APH1B, Gamma-secretase subunit APH-1B, Homo sapiens

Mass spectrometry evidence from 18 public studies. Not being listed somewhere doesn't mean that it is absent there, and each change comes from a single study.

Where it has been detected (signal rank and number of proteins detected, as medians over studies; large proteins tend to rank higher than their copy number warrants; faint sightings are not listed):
* sperm — rank 1300 of 5000 (4 studies, 380 to 2300)
* iPSC-derived dopaminergic neurons — rank 3600 of 8800 (1 study)
* THP-1 macrophages — rank 3000 of 5600 (1 study)
* dermal fibroblasts — rank 4200 of 7500 (2 studies, 3000 to 5300)
* thoracic aorta — rank 4100 of 6800 (1 study)
* IMR-90 cells — rank 4400 of 7500 (1 study)
* MDA-MB-231 cells — rank 6000 of 9400 (1 study)

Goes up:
* gefitinib-resistant HCC827/GR vs parental HCC827 [human HCC827 lung adenocarcinoma cells]: quantified only in GR resistant (n=3)
* day 4 vs day 0 of neuronal differentiation [H9 human embryonic stem cells differentiating into induced neurons by NGN2 induction]: 1.4x (n=2)
* day 6 vs day 0 of neuronal differentiation [H9 human embryonic stem cells differentiating into induced neurons by NGN2 induction]: 2x (n=2)
* day 8 vs day 0 of neuronal differentiation [H9 human embryonic stem cells differentiating into induced neurons by NGN2 induction]: 2.5x (n=2)
* day 10 vs day 0 of neuronal differentiation [H9 human embryonic stem cells differentiating into induced neurons by NGN2 induction]: 2.8x (n=2)
* day 12 vs day 0 of neuronal differentiation [H9 human embryonic stem cells differentiating into induced neurons by NGN2 induction]: 3.1x (n=2)
* 10 nM R1881 vs ethanol vehicle [human LNCaP cells grown in charcoal-stripped serum medium]: 1.6x (n=3)
* PMA-differentiated M0 macrophages vs undifferentiated THP-1 monocytes [PMA-differentiated human THP-1 macrophages vs human THP-1 cells]: 1.9x (n=3)

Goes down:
* term vs second trimester gestation [extracellular vesicles isolated from human amniotic fluid]: 2.9x (n=6)
* iPSC 201B7 vs parental dermal fibroblasts [human induced pluripotent stem cells 201B7 vs human dermal fibroblasts HDF1388 in culture]: 3.8x (n=3)
* TBXT-inhibiting DARPin D4 vs control DARPin E3_5, both with non-targeting sgRNA [human UM-Chor1 chordoma cells expressing Cas9]: 1.5x (n=3)

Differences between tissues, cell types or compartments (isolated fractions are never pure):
* late vs early endosomes, infected without amphotericin B [Homo sapiens A549 cells]: 2.3x higher (n=3)
* nuclear vs cytoplasmic fraction, mock-infected [Homo sapiens foreskin fibroblasts]: 1.5x higher (n=3)